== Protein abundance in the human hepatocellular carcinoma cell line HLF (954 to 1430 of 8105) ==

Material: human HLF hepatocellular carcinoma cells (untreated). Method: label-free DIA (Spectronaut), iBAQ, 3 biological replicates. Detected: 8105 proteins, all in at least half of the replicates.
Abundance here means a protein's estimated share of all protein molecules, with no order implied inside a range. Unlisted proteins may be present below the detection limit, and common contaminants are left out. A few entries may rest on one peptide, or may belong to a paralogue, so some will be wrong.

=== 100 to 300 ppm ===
Medium-chain specific acyl-CoA dehydrogenase, mitochondrial (ACADM); Acyl-coenzyme A thioesterase 13 (ACOT13); Adenosine deaminase (ADA); Protein AHNAK2 (AHNAK2); Apoptosis-inducing factor 1, mitochondrial (AIFM1); A-kinase anchor protein 12 (AKAP12); Retinal dehydrogenase 2 (ALDH1A2); AP-1 complex subunit mu-1 (AP1M1); AP-2 complex subunit sigma (AP2S1); Rho GTPase-activating protein 1 (ARHGAP1); ATP synthase peripheral stalk subunit b, mitochondrial (ATP5PB); BAG family molecular chaperone regulator 3 (BAG3); Bromodomain adjacent to zinc finger domain protein 1A (BAZ1A); Caveolae-associated protein 3 (CAVIN3); Carbonyl reductase [NADPH] 3 (CBR3); CD2-associated protein (CD2AP); CD59 glycoprotein (CD59); Clathrin light chain B (CLTB); Procollagen galactosyltransferase 1 (COLGALT1); Coatomer subunit beta' (COPB2); Coatomer subunit epsilon (COPE); Crk-like protein (CRKL); Dystroglycan 1 (DAG1); Putative hydrolase DDAH2 (DDAH2); Probable ATP-dependent RNA helicase DDX27 (DDX27); Density-regulated protein (DENR); Dihydrolipoyllysine-residue acetyltransferase component of pyruvate dehydrogenase complex, mitochondrial (DLAT); Dihydrolipoyl dehydrogenase, mitochondrial (DLD).
Probable rRNA-processing protein EBP2 (EBNA1BP2); Delta(3,5)-Delta(2,4)-dienoyl-CoA isomerase, mitochondrial (ECH1); EH domain-containing protein 3 (EHD3); Eukaryotic translation initiation factor 2A (EIF2A); Peptidyl-prolyl cis-trans isomerase FKBP10 (FKBP10); Glutaminase kidney isoform, mitochondrial (GLS); Hsp70-binding protein 1 (HSPBP1); Isoleucine--tRNA ligase, cytoplasmic (IARS1); MICOS complex subunit MIC60 (IMMT); Jupiter microtubule associated homolog 1 (JPT1); Mitochondrial proton/calcium exchanger protein (LETM1); Protein LLP homolog (LLPH); Dual specificity mitogen-activated protein kinase kinase 3 (MAP2K3); Myristoylated alanine-rich C-kinase substrate (MARCKS); Mitochondrial carrier homolog 2 (MTCH2); Methenyltetrahydrofolate synthase domain-containing protein (MTHFSD); NAD(P)H-hydrate epimerase (NAXE); NADH dehydrogenase [ubiquinone] 1 alpha subcomplex assembly factor 2 (NDUFAF2); NADH dehydrogenase [ubiquinone] 1 beta subcomplex subunit 10 (NDUFB10); NADH dehydrogenase [ubiquinone] iron-sulfur protein 3, mitochondrial (NDUFS3); Nucleolar protein 16 (NOP16); RNA cytosine C(5)-methyltransferase NSUN2 (NSUN2); Polyadenylate-binding protein 4 (PABPC4); Pyruvate dehydrogenase E1 component subunit alpha, somatic form, mitochondrial (PDHA1); Glycerol-3-phosphate phosphatase (PGP); DNA polymerase alpha catalytic subunit (POLA1); NADPH--cytochrome P450 reductase (POR); 26S proteasome non-ATPase regulatory subunit 9 (PSMD9).
Transcriptional activator protein Pur-alpha (PURA); Glycogen phosphorylase, liver form (PYGL); Ras-related protein Rab-14 (RAB14); Protein RCC2 (RCC2); ATP-dependent DNA helicase Q1 (RECQL); Ribosome biogenesis regulatory protein homolog (RRS1); Signal peptidase complex catalytic subunit SEC11A (SEC11A); Protein transport protein Sec61 subunit gamma (SEC61G); Neutral amino acid transporter B(0) (SLC1A5); Mitochondrial adenyl nucleotide antiporter SLC25A24 (SLC25A24); Small integral membrane protein 20 (SMIM20); U1 small nuclear ribonucleoprotein C (SNRPC); Serine/arginine-rich splicing factor 11 (SRSF11); Twinfilin-1 (TWF1); Alpha-taxilin (TXLNA); Ubiquitin-associated protein 2-like (UBAP2L); Ubiquitin-conjugating enzyme E2 S (UBE2S); Ubiquitin-conjugating enzyme E2 Z (UBE2Z); UTP--glucose-1-phosphate uridylyltransferase (UGP2); Vacuolar protein sorting-associated protein 35 (VPS35); Y-box-binding protein 3 (YBX3).

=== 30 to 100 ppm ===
L-aminoadipate-semialdehyde dehydrogenase-phosphopantetheinyl transferase (AASDHPPT); ATP-binding cassette sub-family F member 1 (ABCF1); 3-ketoacyl-CoA thiolase, mitochondrial (ACAA2); Acyl-coenzyme A thioesterase 1 (ACOT1); Acyl-coenzyme A thioesterase 9, mitochondrial (ACOT9); Actin-like protein 6A (ACTL6A); Adenosine kinase (ADK); AH receptor-interacting protein (AIP); Adenylate kinase isoenzyme 6 (AK6); Aflatoxin B1 aldehyde reductase member 2 (AKR7A2); Delta-1-pyrroline-5-carboxylate synthase (ALDH18A1); Aldehyde dehydrogenase, mitochondrial (ALDH2); 4-trimethylaminobutyraldehyde dehydrogenase (ALDH9A1); Ankyrin repeat domain-containing protein 40 (ANKRD40); AP-2 complex subunit alpha-1 (AP2A1); AP-3 complex subunit sigma-1 (AP3S1); Acylamino-acid-releasing enzyme (APEH); ADP-ribosylation factor-like protein 1 (ARL1); ADP-ribosylation factor-like protein 2 (ARL2); Actin-related protein 2/3 complex subunit 1B (ARPC1B); cAMP-regulated phosphoprotein 19 (ARPP19); Ubiquitin-like protein ATG12 (ATG12); ATP synthase F(0) complex subunit j, mitochondrial (ATP5MJ); ATP synthase F(0) complex subunit k, mitochondrial (ATP5MK); V-type proton ATPase subunit d 1 (ATP6V0D1).
V-type proton ATPase catalytic subunit A (ATP6V1A); V-type proton ATPase subunit E 1 (ATP6V1E1); Ataxin-10 (ATXN10); Beta-2-microglobulin (B2M); BAG family molecular chaperone regulator 2 (BAG2); Large proline-rich protein BAG6 (BAG6); Brain acid soluble protein 1 (BASP1); Apoptosis regulator BAX (BAX); Branched-chain-amino-acid aminotransferase, cytosolic (BCAT1); Bcl-2-associated transcription factor 1 (BCLAF1); Basigin (BSG); Bystin (BYSL); eIF5-mimic protein 1 (BZW2); UPF0696 protein C11orf68 (C11orf68); Uncharacterized protein C11orf98 (C11orf98); Caldesmon (CALD1); Adenylyl cyclase-associated protein 2 (CAP2); Macrophage-capping protein (CAPG); Calpain-1 catalytic subunit (CAPN1); Cysteine--tRNA ligase, cytoplasmic (CARS1); Core-binding factor subunit beta (CBFB); Cell cycle and apoptosis regulator protein 2 (CCAR2); Coiled-coil domain-containing protein 25 (CCDC25); Coiled-coil domain-containing protein 86 (CCDC86); CCN family member 1 (CCN1).
CD2 antigen cytoplasmic tail-binding protein 2 (CD2BP2); Cell division cycle 5-like protein (CDC5L); Cyclin-dependent kinase 2 (CDK2); CUGBP Elav-like family member 1 (CELF1); MICOS complex subunit MIC19 (CHCHD3); Protein cholesin (CHLSN); Charged multivesicular body protein 1a (CHMP1A); Charged multivesicular body protein 5 (CHMP5); Chromatin target of PRMT1 protein (CHTOP); Anamorsin (CIAPIN1); CDGSH iron-sulfur domain-containing protein 2 (CISD2); Cytoskeleton-associated protein 4 (CKAP4); Cyclin-dependent kinases regulatory subunit 1 (CKS1B); Clathrin interactor 1 (CLINT1); Cytochrome c oxidase assembly factor 3 homolog, mitochondrial (COA3); Catechol O-methyltransferase (COMT); Coatomer subunit gamma-1 (COPG1); COP9 signalosome complex subunit 2 (COPS2); COP9 signalosome complex subunit 4 (COPS4); COP9 signalosome complex subunit 6 (COPS6); Ubiquinone biosynthesis monooxygenase COQ6, mitochondrial (COQ6); Carboxypeptidase A4 (CPA4); Copine-3 (CPNE3); Oxygen-dependent coproporphyrinogen-III oxidase, mitochondrial (CPOX); Cleavage and polyadenylation specificity factor subunit 7 (CPSF7).
Adapter molecule crk (CRK); Cartilage-associated protein (CRTAP); Casein kinase II subunit alpha' (CSNK2A2); Cleavage stimulation factor subunit 2 (CSTF2); C-terminal-binding protein 2 (CTBP2); Beta-catenin-like protein 1 (CTNNBL1); Spliceosome-associated protein CWC15 homolog (CWC15); Cytochrome c1, heme protein, mitochondrial (CYC1); Acyl-CoA-binding protein (DBI); Dynactin subunit 1 (DCTN1); Dynactin subunit 3 (DCTN3); dCTP pyrophosphatase 1 (DCTPP1); DCN1-like protein 5 (DCUN1D5); ATP-dependent RNA helicase DDX19A (DDX19A); Probable ATP-dependent RNA helicase DDX46 (DDX46); Probable ATP-dependent RNA helicase DDX47 (DDX47); DNA fragmentation factor subunit alpha (DFFA); 7-dehydrocholesterol reductase (DHCR7); H/ACA ribonucleoprotein complex subunit DKC1 (DKC1); Dihydrolipoyllysine-residue succinyltransferase component of 2-oxoglutarate dehydrogenase complex, mitochondrial (DLST); DnaJ homolog subfamily A member 2 (DNAJA2); DnaJ homolog subfamily B member 1 (DNAJB1); DnaJ homolog subfamily C member 7 (DNAJC7); 5-hydroxymethyl-dUMP N-hydrolase (DNPH1); Dolichol-phosphate mannosyltransferase subunit 3 (DPM3).
Dipeptidyl peptidase 3 (DPP3); Protein Dr1 (DR1); Dr1-associated corepressor (DRAP1); Cytoplasmic dynein 1 intermediate chain 2 (DYNC1I2); Cytoplasmic dynein 1 light intermediate chain 1 (DYNC1LI1); 3-beta-hydroxysteroid-Delta(8),Delta(7)-isomerase (EBP); Ethylmalonyl-CoA decarboxylase (ECHDC1); Enoyl-CoA delta isomerase 1, mitochondrial (ECI1); Early endosome antigen 1 (EEA1); Epidermal growth factor receptor (EGFR); EH domain-containing protein 4 (EHD4); Probable RNA-binding protein EIF1AD (EIF1AD); Interferon-induced, double-stranded RNA-activated protein kinase (EIF2AK2); Eukaryotic translation initiation factor 5B (EIF5B); Endoplasmic reticulum membrane protein complex subunit 7 (EMC7); Protein enabled homolog (ENAH); Enolase-phosphatase E1 (ENOPH1); Transcription and mRNA export factor ENY2 (ENY2); Band 4.1-like protein 2 (EPB41L2); Endoplasmic reticulum aminopeptidase 1 (ERAP1); Endoplasmic reticulum-Golgi intermediate compartment protein 1 (ERGIC1); Erlin-1 (ERLIN1); Erlin-2 (ERLIN2); ERO1-like protein alpha (ERO1A); Endoplasmic reticulum resident protein 44 (ERP44).
Exosome complex component MTR3 (EXOSC6); FAS-associated factor 2 (FAF2); Oxaloacetate tautomerase FAHD1, mitochondrial (FAHD1); Protein NOXP20 (FAM114A1); Four and a half LIM domains protein 2 (FHL2); RNA-binding protein FXR1 (FXR1); RNA-binding protein FXR2 (FXR2); Gamma-aminobutyric acid receptor-associated protein-like 2 (GABARAPL2); Galactokinase (GALK1); H/ACA ribonucleoprotein complex subunit 1 (GAR1); Glutamine amidotransferase-like class 1 domain-containing protein 1 (GATD1); Stalled ribosome sensor GCN1 (GCN1); Glutamine--fructose-6-phosphate aminotransferase [isomerizing] 1 (GFPT1); PDZ domain-containing protein GIPC1 (GIPC1); Glia maturation factor beta (GMFB); Mannose-1-phosphate guanylyltransferase catalytic subunit beta (GMPPB); Guanine nucleotide-binding protein G(i) subunit alpha-1 (GNAI1); Guanine nucleotide-binding protein G(i) subunit alpha-2 (GNAI2); Guanine nucleotide-binding protein G(i) subunit alpha-3 (GNAI3); Guanine nucleotide-binding protein G(s) subunit alpha isoforms short (GNAS); Guanine nucleotide-binding protein G(I)/G(S)/G(T) subunit beta-1 (GNB1); Guanine nucleotide-binding protein-like 3 (GNL3); N-acetylglucosamine-6-sulfatase (GNS); Glyoxylate reductase/hydroxypyruvate reductase (GRHPR); Glutamate-rich WD repeat-containing protein 1 (GRWD1).
Glutathione reductase, mitochondrial (GSR); General transcription factor IIF subunit 2 (GTF2F2); Hydroxyacyl-coenzyme A dehydrogenase, mitochondrial (HADH); Histone deacetylase 1 (HDAC1); Heme-binding protein 1 (HEBP1); Probable E3 ubiquitin-protein ligase HERC4 (HERC4); HIG1 domain family member 1A, mitochondrial (HIGD1A); Signal peptide peptidase (HM13); Heme oxygenase 1 (HMOX1); Heme oxygenase 2 (HMOX2); Heterogeneous nuclear ribonucleoprotein H2 (HNRNPH2); Heterogeneous nuclear ribonucleoprotein U-like protein 1 (HNRNPUL1); HCLS1-binding protein 3 (HS1BP3); Very-long-chain 3-oxoacyl-CoA reductase (HSD17B12); Isoleucine--tRNA ligase, mitochondrial (IARS2); Isocitrate dehydrogenase [NAD] subunit alpha, mitochondrial (IDH3A); Isopentenyl-diphosphate Delta-isomerase 1 (IDI1); Immediate early response 3-interacting protein 1 (IER3IP1); Insulin-like growth factor 2 mRNA-binding protein 2 (IGF2BP2); Importin-4 (IPO4); Importin-5 (IPO5); Ubiquitin-like protein ISG15 (ISG15); Isochorismatase domain-containing protein 1 (ISOC1); Bifunctional arginine demethylase and lysyl-hydroxylase JMJD6 (JMJD6); Alpha-ketoglutarate dehydrogenase component 4 (KGD4).
Kinectin (KTN1); La-related protein 1 (LARP1); Plastin-2 (LCP1); Galectin-3-binding protein (LGALS3BP); Protein lin-28 homolog B (LIN28B); Protein ERGIC-53 (LMAN1); Lipoma-preferred partner (LPP); Alpha-2-macroglobulin receptor-associated protein (LRPAP1); U6 snRNA-associated Sm-like protein LSm2 (LSM2); U6 snRNA-associated Sm-like protein LSm7 (LSM7); U6 snRNA-associated Sm-like protein LSm8 (LSM8); Putative RNA-binding protein Luc7-like 1 (LUC7L); Putative RNA-binding protein Luc7-like 2 (LUC7L2); Acyl-protein thioesterase 1 (LYPLA1); Complex III assembly factor LYRM7 (LYRM7); S-adenosylmethionine synthase isoform type-1 (MAT1A); Mitochondrial intermediate peptidase (MIPEP); Malectin (MLEC); Mannose-P-dolichol utilization defect 1 protein (MPDU1); Large ribosomal subunit protein uL13m (MRPL13); Large ribosomal subunit protein uL15m (MRPL15); Large ribosomal subunit protein bL17m (MRPL17); Large ribosomal subunit protein mL41 (MRPL41); Small ribosomal subunit protein mS23 (MRPS23); Small ribosomal subunit protein bS1m (MRPS28).
Small ribosomal subunit protein bS6m (MRPS6); Small ribosomal subunit protein uS7m (MRPS7); DNA mismatch repair protein Msh2 (MSH2); DNA mismatch repair protein Msh6 (MSH6); S-methyl-5'-thioadenosine phosphorylase (MTAP); Protein LYRIC (MTDH); Exosome RNA helicase MTR4 (MTREX); c-Myc-binding protein (MYCBP); Myosin-11 (MYH11); Nicotinamide phosphoribosyltransferase (NAMPT); N-acetylneuraminate-9-phosphate synthase (NANS); Neutral cholesterol ester hydrolase 1 (NCEH1); Protein NDRG3 (NDRG3); NADH dehydrogenase [ubiquinone] 1 alpha subcomplex subunit 13 (NDUFA13); Cytochrome c oxidase subunit NDUFA4 (NDUFA4); NADH dehydrogenase [ubiquinone] 1 alpha subcomplex subunit 5 (NDUFA5); NADH dehydrogenase [ubiquinone] 1 alpha subcomplex subunit 8 (NDUFA8); NADH dehydrogenase [ubiquinone] 1 beta subcomplex subunit 4 (NDUFB4); H/ACA ribonucleoprotein complex subunit 2 (NHP2); Protein Niban 2 (NIBAN2); MKI67 FHA domain-interacting nucleolar phosphoprotein (NIFK); 60S ribosome subunit biogenesis protein NIP7 homolog (NIP7); Protein NipSnap homolog 1 (NIPSNAP1); Omega-amidase NIT2 (NIT2); Neurolysin, mitochondrial (NLN).
RNA-binding protein NOB1 (NOB1); U3 small nucleolar RNA-associated protein NOL7 (NOL7); H/ACA ribonucleoprotein complex subunit 3 (NOP10); Ribosome biogenesis protein NSA2 homolog (NSA2); Vesicle-fusing ATPase (NSF); Cancer-related nucleoside-triphosphatase (NTPCR); NudC domain-containing protein 1 (NUDCD1); Bis(5'-nucleosyl)-tetraphosphatase [asymmetrical] (NUDT2); FMR1-interacting protein NUFIP2 (NUFIP2); Nucleoporin NUP35 (NUP35); Nucleoporin Nup43 (NUP43); Nuclear pore complex protein Nup93 (NUP93); Prolyl 4-hydroxylase subunit alpha-1 (P4HA1); Serine/threonine-protein kinase PAK 2 (PAK2); Palladin (PALLD); PRKC apoptosis WT1 regulator protein (PAWR); Protein PBDC1 (PBDC1); Lymphokine-activated killer T-cell-originated protein kinase (PBK); Programmed cell death protein 10 (PDCD10); PDZ and LIM domain protein 5 (PDLIM5); Astrocytic phosphoprotein PEA-15 (PEA15); Phosphoribosylformylglycinamidine synthase (PFAS); Prefoldin subunit 5 (PFDN5); Phosphoglucomutase-1 (PGM1); Phosphopentomutase (PGM2).
Phosphoacetylglucosamine mutase (PGM3); Membrane-associated progesterone receptor component 1 (PGRMC1); PHD finger-like domain-containing protein 5A (PHF5A); Pirin (PIR); Pleckstrin (PLEK); Proteolipid protein 2 (PLP2); Plastin-3 (PLS3); RNA-binding protein PNO1 (PNO1); GDP-fucose protein O-fucosyltransferase 1 (POFUT1); DNA-directed RNA polymerases I and III subunit RPAC1 (POLR1C); DNA-directed RNA polymerases I, II, and III subunit RPABC5 (POLR2L); Peptidyl-prolyl cis-trans isomerase D (PPID); Peptidyl-prolyl cis-trans isomerase H (PPIH); Protein phosphatase 1 regulatory subunit 14B (PPP1R14B); Protein phosphatase inhibitor 2 (PPP1R2); Protein phosphatase 1 regulatory subunit 7 (PPP1R7); Serine/threonine-protein phosphatase 2A 56 kDa regulatory subunit delta isoform (PPP2R5D); cAMP-dependent protein kinase type II-alpha regulatory subunit (PRKAR2A); Pre-mRNA-processing-splicing factor 8 (PRPF8); Peripherin (PRPH); Phosphoribosyl pyrophosphate synthase-associated protein 1 (PRPSAP1); Protein PRRC1 (PRRC1); Prosaposin (PSAP); PC4 and SFRS1-interacting protein (PSIP1); 26S proteasome non-ATPase regulatory subunit 5 (PSMD5).
Proteasome assembly chaperone 1 (PSMG1); Tyrosine-protein phosphatase non-receptor type 1 (PTPN1); Peptidyl-tRNA hydrolase 2, mitochondrial (PTRH2); Partner of Y14 and mago (PYM1); KH domain-containing RNA-binding protein QKI (QKI); Nicotinate-nucleotide pyrophosphorylase [carboxylating] (QPRT); Ras-related protein Rab-1A (RAB1A); Ras-related protein Rab-21 (RAB21); Ras-related protein Rab-9A (RAB9A); Guanine nucleotide exchange factor MSS4 (RABIF); mRNA export factor RAE1 (RAE1); Histone-binding protein RBBP7 (RBBP7); Serine hydrolase RBBP9 (RBBP9); RNA-binding protein 12 (RBM12); RNA-binding protein 8A (RBM8A); Transcription factor p65 (RELA); Protein RER1 (RER1); Replication factor C subunit 2 (RFC2); Replication factor C subunit 5 (RFC5); GTP-binding protein Rheb (RHEB); Rho-related GTP-binding protein RhoC (RHOC); Rho-related GTP-binding protein RhoG (RHOG); Chaperone Ric-8A (RIC8A); Reactive oxygen species modulator 1 (ROMO1); Replication protein A 70 kDa DNA-binding subunit (RPA1).
Replication protein A 32 kDa subunit (RPA2); Ribosomal protein uL30-like (RPL7L1); Regulation of nuclear pre-mRNA domain-containing protein 1B (RPRD1B); Ribonucleoside-diphosphate reductase large subunit (RRM1); Retrotransposon Gag-like protein 8C (RTL8C); Scaffold attachment factor B2 (SAFB2); Histone deacetylase complex subunit SAP18 (SAP18); Ribosome maturation protein SBDS (SBDS); Secretory carrier-associated membrane protein 3 (SCAMP3); Saccharopine dehydrogenase-like oxidoreductase (SCCPDH); Succinate dehydrogenase [ubiquinone] flavoprotein subunit, mitochondrial (SDHA); Protein transport protein Sec24C (SEC24C); Protein transport protein Sec31A (SEC31A); Protein transport protein Sec61 subunit beta (SEC61B); Septin-10 (SEPTIN10); Splicing factor 3A subunit 2 (SF3A2); Splicing factor 3B subunit 4 (SF3B4); Sideroflexin-3 (SFXN3); Small glutamine-rich tetratricopeptide repeat-containing protein alpha (SGTA); SH3 domain-containing kinase-binding protein 1 (SH3KBP1); Electrogenic aspartate/glutamate antiporter SLC25A13, mitochondrial (SLC25A13); ADP/ATP translocase 1 (SLC25A4); SLC35A4 upstream open reading frame protein (SLC35A4); Amino acid transporter heavy chain SLC3A2 (SLC3A2); Small acidic protein (SMAP).
SWI/SNF-related matrix-associated actin-dependent regulator of chromatin subfamily A member 5 (SMARCA5); Structural maintenance of chromosomes protein 1A (SMC1A); Structural maintenance of chromosomes protein 3 (SMC3); U5 small nuclear ribonucleoprotein 200 kDa helicase (SNRNP200); U5 small nuclear ribonucleoprotein 40 kDa protein (SNRNP40); Small nuclear ribonucleoprotein F (SNRPF); SNW domain-containing protein 1 (SNW1); Sorting nexin-5 (SNX5); Signal peptidase complex subunit 2 (SPCS2); Signal peptidase complex subunit 3 (SPCS3); Sepiapterin reductase (SPR); Sequestosome-1 (SQSTM1); Signal recognition particle subunit SRP68 (SRP68); Signal recognition particle subunit SRP72 (SRP72); Signal recognition particle receptor subunit alpha (SRPRA); Signal recognition particle receptor subunit beta (SRPRB); Serrate RNA effector molecule homolog (SRRT); Serine/arginine-rich splicing factor 5 (SRSF5); Translocon-associated protein subunit gamma (SSR3); Dolichyl-diphosphooligosaccharide--protein glycosyltransferase subunit STT3A (STT3A); Syntaxin-7 (STX7); Inactive C-alpha-formylglycine-generating enzyme 2 (SUMF2); Surfeit locus protein 4 (SURF4); Small vasohibin-binding protein (SVBP); Transcription elongation regulator 1 (TCERG1).
Protein TFG (TFG); Thyroid hormone receptor-associated protein 3 (THRAP3); Cytotoxic granule associated RNA binding protein TIA1 (TIA1); Nucleolysin TIAR (TIAL1); TIP41-like protein (TIPRL); Calcium load-activated calcium channel (TMCO1); Transmembrane emp24 domain-containing protein 9 (TMED9); Dolichyl-diphosphooligosaccharide--protein glycosyltransferase subunit TMEM258 (TMEM258); Transmembrane protein 43 (TMEM43); Tropomodulin-3 (TMOD3); Mitochondrial import receptor subunit TOM40 homolog (TOMM40); Mitochondrial import receptor subunit TOM70 (TOMM70); DNA topoisomerase 2-alpha (TOP2A); Trafficking protein particle complex subunit 3 (TRAPPC3); E3 ubiquitin/ISG15 ligase TRIM25 (TRIM25); Pachytene checkpoint protein 2 homolog (TRIP13); Telomerase RNA component interacting RNase (TRIR); Translin (TSN); Pre-rRNA-processing protein TSR1 homolog (TSR1); Tetratricopeptide repeat protein 1 (TTC1); Tubulin alpha-1C chain (TUBA1C); Tubulin gamma-1 chain (TUBG1); Thioredoxin domain-containing protein 9 (TXNDC9); Thioredoxin reductase 1, cytoplasmic (TXNRD1); Ubiquitin-associated and SH3 domain-containing protein B (UBASH3B).
Ubiquitin-conjugating enzyme E2 A (UBE2A); Ubiquitin-conjugating enzyme E2 C (UBE2C); Ubiquitin-conjugating enzyme E2 T (UBE2T); Ubiquitin domain-containing protein UBFD1 (UBFD1); Ubiquitin-like protein 5 (UBL5); Ubiquitin-like domain-containing CTD phosphatase 1 (UBLCP1); Ubiquilin-1 (UBQLN1); Nucleolar transcription factor 1 (UBTF); Ubiquitin carboxyl-terminal hydrolase isozyme L5 (UCHL5); Regulator of nonsense transcripts 1 (UPF1); Uridine phosphorylase 1 (UPP1); Cytochrome b-c1 complex subunit 7 (UQCRB); Cytochrome b-c1 complex subunit 8 (UQCRQ); Uroporphyrinogen decarboxylase (UROD); General vesicular transport factor p115 (USO1); Vesicle-associated membrane protein 2 (VAMP2); Vacuolar protein sorting-associated protein 4B (VPS4B); Tryptophan--tRNA ligase, cytoplasmic (WARS1); WW domain-binding protein 11 (WBP11); Exportin-1 (XPO1); Transcriptional coactivator YAP1 (YAP1); Synaptobrevin homolog YKT6 (YKT6); Zinc finger CCCH domain-containing protein 15 (ZC3H15); BUB3-interacting and GLEBS motif-containing protein ZNF207 (ZNF207); Protein ZNRD2 (ZNRD2).